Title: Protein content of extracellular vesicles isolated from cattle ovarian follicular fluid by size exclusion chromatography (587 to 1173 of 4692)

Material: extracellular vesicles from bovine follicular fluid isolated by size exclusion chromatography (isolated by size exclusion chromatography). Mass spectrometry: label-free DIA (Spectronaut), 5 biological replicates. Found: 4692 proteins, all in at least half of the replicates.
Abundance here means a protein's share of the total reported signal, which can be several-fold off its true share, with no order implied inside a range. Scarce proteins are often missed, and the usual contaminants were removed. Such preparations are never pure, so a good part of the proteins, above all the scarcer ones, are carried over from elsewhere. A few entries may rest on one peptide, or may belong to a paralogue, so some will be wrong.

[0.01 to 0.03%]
Symbol	Protein
A0A4W2EB55	Trans-golgi network protein 2
A0A4W2EKY1	Histone H2B
A0A4W2F8R1	Guanine nucleotide-binding protein subunit gamma
A0A4W2FCR8	IF rod domain-containing protein
A0A4W2FLF9	RING-type domain-containing protein
A0A4W2FR66	Ig-like domain-containing protein
A0A4W2FYQ1	40S ribosomal protein S26
A0A4W2G0U6	Transmembrane protein 123
A0A4W2GL12	MAGE domain-containing protein
A0A4W2GSG3	Reverse transcriptase domain-containing protein
A0A4W2HH80	Endonuclease/exonuclease/phosphatase domain-containing protein
A0A4W2HI81	Ig-like domain-containing protein
A0A4W2I692	C-C motif chemokine
A4GALT	Alpha 1,4-galactosyltransferase (P blood group)
AAK1	AP2 associated kinase 1
ABCE1	ATP binding cassette subfamily E member 1
ACADM	Medium-chain specific acyl-CoA dehydrogenase, mitochondrial
ACP1	Low molecular weight phosphotyrosine protein phosphatase
ACTL6A	Actin like 6A
ACTR1A	Actin related protein 1A
ACTR3	Actin related protein 3
ADAM9	ADAM metallopeptidase domain 9
ADAMTS7	ADAM metallopeptidase with thrombospondin type 1 motif 7
ADIPOQ	Adiponectin, C1Q and collagen domain containing
ADNP	Dolichol-phosphate mannosyltransferase subunit 1
ADRM1	Adhesion regulating molecule 1
AEBP1	AE binding protein 1
AGTRAP	Angiotensin II receptor associated protein
ALDH1A1	Aldehyde dehydrogenase 1 family member A1
ALDH1L1	10-formyltetrahydrofolate dehydrogenase
ALDOA	Fructose-bisphosphate aldolase
ALDOC	Fructose-bisphosphate aldolase
ANGPT4	Angiopoietin 4
ANK3	Ankyrin 3
ANKRD46	Ankyrin repeat domain 46
AOC3	Amine oxidase
AP3B1	AP-3 complex subunit beta
AP3D1	Adaptor related protein complex 3 subunit delta 1
APOF	Apolipoprotein F
ARF5	ADP-ribosylation factor
ARFGEF1	ADP ribosylation factor guanine nucleotide exchange factor 1
ARG1	Arginase
ARHGDIA	Rho GDP dissociation inhibitor alpha
ARL6IP1	ADP ribosylation factor like GTPase 6 interacting protein 1
ARL6IP5	PRA1 family protein
ARL8A	ADP ribosylation factor like GTPase 8A
ARPC4	Actin-related protein 2/3 complex subunit 4
ARRDC1	Arrestin domain containing 1
ASPH	Aspartate beta-hydroxylase
ATP11C	Phospholipid-transporting ATPase
ATP1A2	Sodium/potassium-transporting ATPase subunit alpha
ATP1B3	Sodium/potassium-transporting ATPase subunit beta
ATP2A2	Calcium-transporting ATPase
ATP5F1A	ATP synthase subunit alpha
ATP6AP2	Renin receptor
ATP6V0A1	V-type proton ATPase subunit a
ATP6V1A	H(+)-transporting two-sector ATPase
ATP6V1E1	ATPase H+ transporting V1 subunit E1
ATP6V1G1	V-type proton ATPase subunit G
ATP7A	P-type Cu(+) transporter
ATP7B	P-type Cu(+) transporter
BCAP31	B-cell receptor-associated protein
BLOC1S4	Biogenesis of lysosomal organelles complex 1 subunit 4
BPI	Lipopolysaccharide-binding protein
BPNT2	Inositol monophosphatase domain containing 1
BRD7	Bromodomain containing 7
BRD9	Bromodomain containing 9
BSG	Basigin (Ok blood group)
BZW1	Basic leucine zipper and W2 domains 1
C18orf63	Chromosome 24 C18orf63 homolog
C1QB	Complement C1q B chain
C1S	Complement C1s
C2	Complement C2
C7H5orf15	Chromosome 7 C5orf15 homolog
CALR	Calreticulin
CALU	Calumenin
CCAR2	Cell cycle and apoptosis regulator 2
CCDC191	Coiled-coil domain containing 191
CD276	CD276 molecule
CD3EAP	CD3e molecule associated protein
CD99L2	CD99 molecule like 2
CDH2	Cadherin 2
CFB	C3/C5 convertase
CFI	Complement factor I
CHD4	DNA helicase
CHMP4B	Charged multivesicular body protein 4B
CHPF	Hexosyltransferase
CISD2	CDGSH iron-sulfur domain-containing protein 2
CKAP5	Cytoskeleton associated protein 5
CLPTM1	CLPTM1 regulator of GABA type A receptor forward trafficking
CMBL	Carboxymethylenebutenolidase homolog
CNDP2	Carnosine dipeptidase 2
CNIH4	Cornichon family AMPA receptor auxiliary protein 4
CNOT1	CCR4-NOT transcription complex subunit 1
CNPY2	Canopy FGF signaling regulator 2
CNTN4	Contactin 4
COL18A1	Collagen type XVIII alpha 1 chain
COL6A1	Collagen type VI alpha 1 chain
COLGALT1	Collagen beta(1-O)galactosyltransferase 1
COPG2	Coatomer subunit gamma
CPM	Carboxypeptidase M
CPNE3	Copine 3
CPSF6	Cleavage and polyadenylation specificity factor subunit 6
CRELD1	protein disulfide-isomerase
CSE1L	Exportin-2
CSRP1	Cysteine and glycine rich protein 1
CTDP1	RNA polymerase II subunit A C-terminal domain phosphatase
CTNNA1	Catenin alpha 1
CTNNB1	Catenin beta 1
CTSB	Cathepsin B
CUL7	Cullin 7
CYB5A	Cytochrome b5
DARS1	Aspartate--tRNA ligase, cytoplasmic
DCHS1	Dachsous cadherin-related 1
DCN	Decorin
DCTN1	Dynactin subunit 1
DCTN2	Dynactin subunit 2
DCTN3	Dynactin subunit 3
DCXR	L-xylulose reductase-like
DDAH2	dimethylargininase
DDX39B	RNA helicase
DDX3X	RNA helicase
DDX6	RNA helicase
DEK	DEK proto-oncogene
DHFR	Dihydrofolate reductase
DHX30	RNA helicase
DKC1	Dyskerin pseudouridine synthase 1
DNAJA1	DnaJ heat shock protein family (Hsp40) member A1
DNAJA2	DnaJ heat shock protein family (Hsp40) member A2
DNAJB6	DnaJ heat shock protein family (Hsp40) member B6
DNAJC13	DnaJ heat shock protein family (Hsp40) member C13
DNM2	dynamin GTPase
DPM3	Dolichol-phosphate mannosyltransferase subunit 3
DPYSL3	Dihydropyrimidinase like 3
DSP	Desmoplakin
DSTN	Destrin, actin depolymerizing factor
DYNC1LI2	Dynein light intermediate chain
DYNLL2	Dynein light chain
EEF1B2	Elongation factor 1-beta
EGFLAM	EGF like, fibronectin type III and laminin G domains
EIF1AX	Eukaryotic translation initiation factor 4C
EIF2AK2	Eukaryotic translation initiation factor 2 alpha kinase 2
EIF2S1	Eukaryotic translation initiation factor 2 subunit 1
EIF2S2	Eukaryotic translation initiation factor 2 subunit beta
EIF3A	Eukaryotic translation initiation factor 3 subunit A
EIF3B	Eukaryotic translation initiation factor 3 subunit B
EIF3F	Eukaryotic translation initiation factor 3 subunit F
EIF3I	Eukaryotic translation initiation factor 3 subunit I
EIF3L	Eukaryotic translation initiation factor 3 subunit L
EIF3M	Eukaryotic translation initiation factor 3 subunit M
EIF4A1	ATP-dependent RNA helicase
ELOB	Elongin B
EMC6	ER membrane protein complex subunit 6
EMILIN1	Elastin microfibril interfacer 1
EML4	EMAP like 4
ENPP1	Ectonucleotide pyrophosphatase/phosphodiesterase 1
EP300	histone acetyltransferase
EPDR1	Mammalian ependymin-related protein 1
EPM2AIP1	EPM2A interacting protein 1
ERGIC3	Endoplasmic reticulum-Golgi intermediate compartment protein
ESYT2	Extended synaptotagmin 2
ETFA	Electron transfer flavoprotein subunit alpha
ETHE1	ETHE1 persulfide dioxygenase
EXOC4	Exocyst complex component Sec8
EXOSC3	Ribosomal RNA-processing protein 40
EXT1	Exostosin glycosyltransferase 1
F13A1	Coagulation factor XIII A chain
F13B	Coagulation factor XIII B chain
F5	Coagulation factor V
FAM110B	Family with sequence similarity 110 member B
FAM120A	Constitutive coactivator of PPAR-gamma-like protein 1
FAM234A	Family with sequence similarity 234 member A
FAM3C	FAM3 metabolism regulating signaling molecule C
FARSB	Phenylalanine--tRNA ligase beta subunit
FBN1	Fibrillin 1
FDXR	NADPH:adrenodoxin oxidoreductase, mitochondrial
FEN1	Flap endonuclease 1
FITM2	Fat storage inducing transmembrane protein 2
FKBP2	peptidylprolyl isomerase
FKBP4	peptidylprolyl isomerase
FKBP7	peptidylprolyl isomerase
FLOT2	Flotillin
FLVCR1	Feline leukemia virus subgroup C cellular receptor 1
FSHR	Follicle-stimulating hormone receptor
FUCA1	Alpha-L-fucosidase
FXYD7	FXYD domain-containing ion transport regulator
G6PD	Glucose-6-phosphate 1-dehydrogenase
GALNT7	Polypeptide N-acetylgalactosaminyltransferase
GAPDHS	Glyceraldehyde-3-phosphate dehydrogenase
GCN1	GCN1 activator of EIF2AK4
GEMIN5	Gem nuclear organelle associated protein 5
GJA1	Gap junction protein
GJA3	Gap junction protein
GLOD4	Nucleoredoxin
GNA11	G protein subunit alpha 11
GNAI1	G protein subunit alpha i1
GNAQ	G protein subunit alpha q
GNL1	G protein nucleolar 1 (putative)
GNS	N-acetylglucosamine-6-sulfatase
GOLGA7	Golgin A7
GORASP2	Golgi reassembly stacking protein 2
GPC6	Glypican 6
GPI	Glucose-6-phosphate isomerase
GPR107	G protein-coupled receptor 107
GPS1	G protein pathway suppressor 1
GPX8	Glutathione peroxidase
GRB7	Receptor protein-tyrosine kinase
GREB1L	GREB1 like retinoic acid receptor coactivator
GRWD1	Glutamate rich WD repeat containing 1
GTF2I	General transcription factor IIi
GTF3C4	General transcription factor IIIC subunit 4
H2BC11	Histone H2B
HDAC1	Histone deacetylase 1
HDLBP	High density lipoprotein binding protein
HGFAC	HGF activator
HM13	Histocompatibility minor 13
HMMR	Methionine adenosyltransferase 2B
HNRNPA1	Heterogeneous nuclear ribonucleoprotein A1
HNRNPA3	Heterogeneous nuclear ribonucleoprotein A3
HNRNPH3	Heterogeneous nuclear ribonucleoprotein H3
HNRNPL	Heterogeneous nuclear ribonucleoprotein L
HNRNPUL1	Heterogeneous nuclear ribonucleoprotein U like 1
HRAS	HRas proto-oncogene, GTPase
HSD17B12	Hydroxysteroid 17-beta dehydrogenase 12
HTRA3	HtrA serine peptidase 3
HUWE1	HECT-type E3 ubiquitin transferase
IDH1	Isocitrate dehydrogenase
IGF1R	Tyrosine-protein kinase receptor
IGFBP7	Insulin like growth factor binding protein 7
IGSF3	Immunoglobulin superfamily member 3
ILF3	Interleukin enhancer binding factor 3
ILK	Integrin-linked protein kinase
INHA	Inhibin alpha chain
INSR	Tyrosine-protein kinase receptor
INTS2	Integrator complex subunit 2
IPO9	Importin 9
IQGAP2	IQ motif containing GTPase activating protein 2
IST1	IST1 homolog
ITGA3	Integrin subunit alpha 3
ITGB3	Integrin beta
JTB	Jumping translocation breakpoint
JUP	Junction plakoglobin
KHDRBS1	KH RNA binding domain containing, signal transduction associated 1
KIAA0319L	KIAA0319 like
KIF1B	Kinesin family member 1B
KIF5B	Kinesin-like protein
KPNB1	Karyopherin subunit beta 1
KRT18	Keratin 18
LAMA1	Laminin subunit alpha 1
LAMB2	Laminin subunit beta 2
LAMC1	Laminin subunit gamma 1
LAMP1	Lysosomal associated membrane protein 1
LANCL1	LanC like 1
LARGE2	LARGE xylosyl- and glucuronyltransferase 2
LARS1	leucine--tRNA ligase
LBR	Delta(14)-sterol reductase LBR
LMAN1	Lectin, mannose binding 1
LMAN2L	Lectin, mannose binding 2 like
LOC113880834	Cathelicidin-5
LOC113883300	Hemoglobin subunit alpha
LOC113883341	Eukaryotic translation initiation factor 3 subunit C
LOC113884309	Erlin
LOC113884642	CD48 antigen-like
LOC113885942	m7GpppX diphosphatase
LOC113886404	Glutathione S-transferase
LOC113891585	Platelet glycoprotein 4
LOC113892144	NADH-cytochrome b5 reductase
LOC113892680	Protein HP-20 homolog
LOC113894092	Phospholipid scramblase
LOC113894698	40S ribosomal protein S27
LOC113895050	Inhibitor of carbonic anhydrase-like
LOC113896348	Complement C3-like
LOC113899279	Beta-2-microglobulin
LOC113900938	Cytochrome c oxidase subunit 5B, mitochondrial
LRP8	LDL receptor related protein 8
LRRC17	Leucine rich repeat containing 17
LRRC47	Leucine rich repeat containing 47
LRSAM1	Leucine rich repeat and sterile alpha motif containing 1
LSM12	LSM12 homolog
LSM4	U6 snRNA-associated Sm-like protein LSm4
LSM7	LSM7 homolog, U6 small nuclear RNA and mRNA degradation associated
LTF	Lactotransferrin
MAN1B1	alpha-1,2-Mannosidase
MAP1LC3B	Microtubule associated protein 1 light chain 3 beta
MAP1S	Microtubule associated protein 1S
MAPK3	Mitogen-activated protein kinase
MAPT	Microtubule-associated protein
MARS1	Methionine--tRNA ligase, cytoplasmic
MBL2	Mannose binding lectin 2
MCM2	DNA replication licensing factor MCM2
MCM3	DNA replication licensing factor MCM3
MCM4	DNA replication licensing factor MCM4
MCM5	DNA replication licensing factor MCM5
MCM7	DNA replication licensing factor MCM7
MCTS1	Malignant T-cell-amplified sequence
MCUB	GAR1 ribonucleoprotein
MDH1	Malate dehydrogenase
MGAT1	Alpha-1,3-mannosyl-glycoprotein 2-beta-N-acetylglucosaminyltransferase
MIF	Macrophage migration inhibitory factor
MLEC	Malectin
MMP14	Matrix metalloproteinase-14
MOGS	Mannosyl-oligosaccharide glucosidase
MPST	Sulfurtransferase
MPZL1	Myelin protein zero like 1
MRPS7	Mitochondrial ribosomal protein S7
MTMR12	Golgi phosphoprotein 3
MUC13	Mucin 13, cell surface associated
MVB12B	Multivesicular body subunit 12B
MYH10	Myosin heavy chain 10
MYO1B	Myosin IB
MYO1D	Myosin ID
MYO6	Unconventional myosin-VI
NAA15	N(alpha)-acetyltransferase 15, NatA auxiliary subunit
NANS	N-acetylneuraminate synthase
NAPA	NSF attachment protein alpha
NAPB	NSF attachment protein beta
NAPG	NSF attachment protein gamma
NCKAP1	NCK associated protein 1
NCL	Nucleolin
NCSTN	Nicastrin
NDRG3	NDRG family member 3
NECTIN2	Nectin cell adhesion molecule 2
NEK9	NIMA related kinase 9
NIBAN1	Niban apoptosis regulator 1
NID2	Nidogen 2
NME2	Nucleoside diphosphate kinase
NMRAL1	NmrA like redox sensor 1
NONO	Non-POU domain containing octamer binding
NOP56	NOP56 ribonucleoprotein
NOP58	NOP58 ribonucleoprotein
NPEPPS	Aminopeptidase puromycin sensitive
NPTN	Neuroplastin
NRAS	NRAS proto-oncogene, GTPase
NSF	Vesicle-fusing ATPase
NUCB1	Nucleobindin 1
NUDT11	diphosphoinositol-polyphosphate diphosphatase
NUMA1	Nuclear mitotic apparatus protein 1
OGN	Osteoglycin
OLA1	Obg like ATPase 1
ORMDL3	ORM1-like protein
OSGEP	N(6)-L-threonylcarbamoyladenine synthase
OSTC	Oligosaccharyltransferase complex subunit
OTUB1	Ubiquitin thioesterase
PABPC1	Poly(A) binding protein cytoplasmic 1
PAM	Peptidylglycine alpha-amidating monooxygenase
PAPPA	Pappalysin 1
PAPSS1	3'-phosphoadenosine 5'-phosphosulfate synthase 1
PARK7	protein deglycase
PBXIP1	PBX homeobox interacting protein 1
PCOLCE	Procollagen C-endopeptidase enhancer
PDCD4	Programmed cell death protein 4
PDGFC	Platelet derived growth factor C
PDXK	Pyridoxal kinase
PFAS	phosphoribosylformylglycinamidine synthase
PFKL	ATP-dependent 6-phosphofructokinase
PFN1	Profilin
PGLS	6-phosphogluconolactonase
PHPT1	14 kDa phosphohistidine phosphatase
PIK3C2A	Phosphatidylinositol-4-phosphate 3-kinase catalytic subunit type 2 alpha
PLSCR3	Phospholipid scramblase
PLTP	Phospholipid transfer protein
PLXNB2	Plexin B2
PNPLA6	Patatin like phospholipase domain containing 6
PPP1CA	Serine/threonine-protein phosphatase
PPP1CB	Serine/threonine-protein phosphatase
PPP1R7	Protein phosphatase 1 regulatory subunit 7
PPP2CA	Serine/threonine-protein phosphatase
PPP2R2A	Serine/threonine-protein phosphatase 2A 55 kDa regulatory subunit B
PPT1	Palmitoyl-protein thioesterase 1
PRDX5	Peroxiredoxin-5
PRKACB	cAMP-dependent protein kinase
PRKCSH	Glucosidase 2 subunit beta
PRMT1	Protein arginine methyltransferase 1
PROS1	Protein S
PRPF19	Pre-mRNA-processing factor 19
PRPF8	Pre-mRNA processing factor 8
PRPSAP1	Phosphoribosyl pyrophosphate synthetase associated protein 1
PRSS23	Serine protease 23
PRSS35	Serine protease 35
PRXL2A	Peroxiredoxin like 2A
PSMA1	Proteasome subunit alpha type
PSMA3	Proteasome subunit alpha type
PSMA7	Proteasome subunit alpha type
PSMC1	Proteasome 26S subunit, ATPase 1
PSMC3	Proteasome 26S subunit, ATPase 3
PSMC4	Proteasome 26S subunit, ATPase 4
PSMD1	26S proteasome non-ATPase regulatory subunit 1
PSMD13	26S proteasome non-ATPase regulatory subunit 13
PSMD2	26S proteasome non-ATPase regulatory subunit 2
PSMD5	26S proteasome non-ATPase regulatory subunit 5
PSMD7	Proteasome 26S subunit, non-ATPase 7
PTGES	glutathione transferase
PTGR1	Prostaglandin reductase 1
PTGR2	Prostaglandin reductase 2
PTK7	Protein tyrosine kinase 7 (inactive)
PTPRA	Receptor-type tyrosine-protein phosphatase alpha
PTRH2	aminoacyl-tRNA hydrolase
PTTG1IP	PTTG1 interacting protein
PXDN	Peroxidasin
QARS1	glutamine--tRNA ligase
QPCTL	glutaminyl-peptide cyclotransferase
QTRT1	Queuine tRNA-ribosyltransferase catalytic subunit 1
RAB11B	RAB11B, member RAS oncogene family
RAB14	Ras-related protein Rab-14
RAB18	Ras-related protein Rab-18
RAB21	Ras-related protein Rab-21
RAB5A	RAB5A, member RAS oncogene family
RAC3	Rac family small GTPase 3
RAD23B	UV excision repair protein RAD23
RAD50	RAD50 double strand break repair protein
RAE1	Ribonucleic acid export 1
RALA	RAS like proto-oncogene A
RALY	RALY heterogeneous nuclear ribonucleoprotein
RAP2A	Ras-related protein Rap-2
RAPGEF6	Rap guanine nucleotide exchange factor 6
RARS1	Arginine--tRNA ligase, cytoplasmic
RBBP7	RB binding protein 7, chromatin remodeling factor
RCN1	Reticulocalbin 1
RCN3	Reticulocalbin 3
RDX	Radixin
RER1	Protein RER1
RHEB	Ras homolog, mTORC1 binding
RNH1	Ribonuclease inhibitor
RPL10A	Ribosomal protein
RPL31	Large ribosomal subunit protein eL31
RPLP1	Ribosomal protein lateral stalk subunit P1
RPS10	Ribosomal protein S10
RPS15	40S ribosomal protein S15
RPS20	Small ribosomal subunit protein uS10
RPS23	Small ribosomal subunit protein uS12
RPS24	40S ribosomal protein S24
RPS27L	40S ribosomal protein S27
RPS28	Small ribosomal subunit protein eS28
RPS7	40S ribosomal protein S7
RSL1D1	Ribosomal L1 domain containing 1
RTF2	Replication termination factor 2
RTN3	Reticulon
RTRAF	RNA transcription, translation and transport factor protein
SAFB	Scaffold attachment factor B
SAR1B	Secretion associated Ras related GTPase 1B
SART3	Spliceosome associated factor 3, U4/U6 recycling protein
SCAMP1	Secretory carrier-associated membrane protein
SCARB1	Scavenger receptor class B member 1
SCD5	stearoyl-CoA 9-desaturase
SCFD1	Sec1 family domain containing 1
SCUBE2	Signal peptide, CUB domain and EGF like domain containing 2
SEC11A	Signal peptidase complex catalytic subunit SEC11
SEC13	SEC13 homolog, nuclear pore and COPII coat complex component
SEC23IP	SEC23 interacting protein
SEC24C	SEC24 homolog C, COPII coat complex component
SEC61A1	SEC61 translocon alpha 1 subunit
SEPTIN7	Septin
SERINC1	Serine incorporator 1
SERINC3	Serine incorporator 3
SERPINA5	Serpin family A member 5
SF3B1	Splicing factor 3b subunit 1
SF3B2	Splicing factor 3b subunit 2
SGTA	Small glutamine rich tetratricopeptide repeat containing alpha
SHBG	Sex hormone binding globulin
SKIV2L	Helicase SKI2W
SKP1	S-phase kinase-associated protein 1
SLC12A7	Solute carrier family 12 member 7
SLC16A1	Solute carrier family 16 member 1
SLC16A3	Solute carrier family 16 member 3
SLC25A3	Solute carrier family 25 member 3
SLC27A1	Solute carrier family 27 member 1
SLC39A14	Solute carrier family 39 member 14
SLC41A3	Solute carrier family 41 member
SLC44A1	Choline transporter-like protein
SLC44A2	Choline transporter-like protein
SMAD2	Mothers against decapentaplegic homolog
SMARCA5	SWI/SNF related, matrix associated, actin dependent regulator of chromatin, subfamily a, member 5
SMC1A	Structural maintenance of chromosomes protein
SMC2	Structural maintenance of chromosomes protein
SNAP29	Synaptosome associated protein 29
SNRNP200	U5 small nuclear ribonucleoprotein 200 kDa helicase
SNRNP70	U1 small nuclear ribonucleoprotein 70 kDa
SNRPD1	Small nuclear ribonucleoprotein Sm D1
SNRPD2	Small nuclear ribonucleoprotein Sm D2
SNRPG	Small nuclear ribonucleoprotein G
SNU13	Ribonucloprotein
SORL1	Sortilin-related receptor
SPP2	Secreted phosphoprotein 24
SPR	Sepiapterin reductase
SPRY3	Sprouty RTK signaling antagonist 3
SPRYD7	SPRY domain-containing protein 7
SPTAN1	Spectrin alpha, non-erythrocytic 1
SPTBN1	Spectrin beta chain
SQSTM1	Sequestosome 1
SRM	Spermidine synthase
SRP68	Signal recognition particle subunit SRP68
SRRT	Arsenite-resistance protein 2
SRSF3	Serine and arginine rich splicing factor 3
SRSF9	Serine and arginine rich splicing factor 9
SSB	Small RNA binding exonuclease protection factor La
SSR4	Translocon-associated protein subunit delta
SSRP1	FACT complex subunit SSRP1
STAT1	Signal transducer and activator of transcription
STAU1	Staufen double-stranded RNA binding protein 1
STC1	Stanniocalcin 1
STMN1	Stathmin 1
STT3A	dolichyl-diphosphooligosaccharide--protein glycotransferase
STT3B	dolichyl-diphosphooligosaccharide--protein glycotransferase
STX12	Syntaxin 12
STX16	Syntaxin 16
STX4	Syntaxin 4
STXBP3	Syntaxin binding protein 3
SUN2	Sad1 and UNC84 domain containing 2
SUPT16H	FACT complex subunit
SURF4	Surfeit locus protein 4
SYNCRIP	Synaptotagmin binding cytoplasmic RNA interacting protein
SYNGR2	Synaptogyrin
SYNPR	Synaptoporin
TALDO1	Transaldolase
TAPBPL	TAP binding protein like
TARDBP	TAR DNA-binding protein 43
TBC1D4	TBC1 domain family member 4
TBCD	Tubulin-specific chaperone D
TECR	very-long-chain enoyl-CoA reductase
THYN1	Thymocyte nuclear protein 1
TIPRL	Vesicle transport protein
TLCD4	Transmembrane protein 56-like
TM9SF1	Transmembrane 9 superfamily member
TMED2	Transmembrane p24 trafficking protein 2
TMED3	Transmembrane p24 trafficking protein 3
TMED4	Transmembrane p24 trafficking protein 4
TMED9	Transmembrane emp24 domain-containing protein 9
TMEM106B	Transmembrane protein 106B
TMEM30A	Cell cycle control protein
TMEM63B	Transmembrane protein 63B
TMEM87A	Transmembrane protein 87A
TMPO	Thymopoietin
TMX1	Thioredoxin related transmembrane protein 1
TMX4	Thioredoxin related transmembrane protein 4
TNPO1	Transportin 1
TOP1	DNA topoisomerase I
TP53BP1	Tumor protein p53 binding protein 1
TP53RK	non-specific serine/threonine protein kinase
TPBG	Trophoblast glycoprotein
TPI1	Triosephosphate isomerase
TPM3	Tropomyosin 3
TPP1	Tripeptidyl-peptidase 1
TRAPPC4	Trafficking protein particle complex subunit
TSPAN14	Tetraspanin
TTYH3	Protein tweety homolog
TUBB3	Tubulin beta chain
TUBB6	Tubulin beta chain
TUBGCP2	Gamma-tubulin complex component
TXN	Thioredoxin
TXNL1	Thioredoxin like 1
U2AF2	Splicing factor U2AF subunit
UAP1	UDP-N-acetylglucosamine pyrophosphorylase 1
UBE2M	Ubiquitin conjugating enzyme E2 M
UBE2N	Ubiquitin conjugating enzyme E2 N
UCKL1	Uridine-cytidine kinase
UPF1	UPF1 RNA helicase and ATPase
USO1	General vesicular transport factor p115
USP40	Ubiquitin specific peptidase 40
USP5	Ubiquitin carboxyl-terminal hydrolase
USP7	Ubiquitin carboxyl-terminal hydrolase 7
UTRN	Utrophin
UXS1	UDP-glucuronic acid decarboxylase 1
VAMP2	Vesicle associated membrane protein 2
VAMP5	Vesicle associated membrane protein 5
VAPB	VAMP associated protein B and C
VEGFA	Vascular permeability factor
VPS26A	VPS26, retromer complex component A
VPS28	Vacuolar protein sorting-associated protein 28 homolog
VPS35	Vacuolar protein sorting-associated protein 35
VPS37B	VPS37B subunit of ESCRT-I
VPS4A	vesicle-fusing ATPase
VTA1	Vesicle trafficking 1
VTI1A	Vesicle transport through interaction with t-SNAREs 1A
VTI1B	Vesicle transport through interaction with t-SNAREs 1B
WDFY1	WD repeat and FYVE domain containing 1
WDR1	WD repeat domain 1
WDR61	WD repeat domain 61
XXYLT1	Xyloside xylosyltransferase 1
YWHAG	Tyrosine 3-monooxygenase/tryptophan 5-monooxygenase activation protein gamma
YWHAH	Tyrosine 3-monooxygenase/tryptophan 5-monooxygenase activation protein eta
ZBTB1	Zinc finger and BTB domain containing 1
ZC3HAV1	Zinc finger CCCH-type containing, antiviral 1
ZDHHC13	Palmitoyltransferase
ZFYVE27	Protrudin

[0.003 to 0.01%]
Gene name	Name
GLT8D1	Glycosyltransferase 8 domain containing 1
PBDC1	Polysaccharide biosynthesis domain containing 1
RAP1A	small monomeric GTPase